Title: Chaetomium thermophilum Putative proteasome protein (CTHT_0010260)

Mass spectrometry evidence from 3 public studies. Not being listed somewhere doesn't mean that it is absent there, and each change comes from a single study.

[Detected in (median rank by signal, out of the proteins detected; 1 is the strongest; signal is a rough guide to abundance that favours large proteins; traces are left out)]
- mycelium | #520 of 3700 (1 study)
- cultured cells | #830 of 5000 (1 study)

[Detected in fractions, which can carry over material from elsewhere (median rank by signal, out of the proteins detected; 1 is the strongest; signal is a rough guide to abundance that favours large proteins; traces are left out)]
- cultured cells, high-molecular-weight SEC fractions | #130 of 3000 (1 study)